**Homo sapiens A8K7T4 cDNA FLJ75774, highly similar to Homo sapiens lectin, mannose-binding 2 (LMAN2), mRNA**

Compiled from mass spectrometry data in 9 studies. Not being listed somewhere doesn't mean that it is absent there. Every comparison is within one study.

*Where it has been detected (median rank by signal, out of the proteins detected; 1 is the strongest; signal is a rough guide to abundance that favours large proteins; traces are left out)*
* hTERT-BJ-5ta fibroblasts | no. 210 of 2300 (1 study)
* craniopharyngioma | no. 380 of 5300 (1 study)
* gingival fibroblasts (Homo sapiens with Human alphaherpesvirus 1) | no. 490 of 5200 (1 study)
* coronary artery smooth muscle cells | no. 510 of 3600 (2 studies, 450 to 560)
* T2 cells | no. 720 of 4700 (1 study)
* liver microtissues | no. 670 of 1300 (1 study)
* blood platelets | no. 1400 of 4100 (1 study)
* T24 cells | no. 1700 of 5700 (1 study)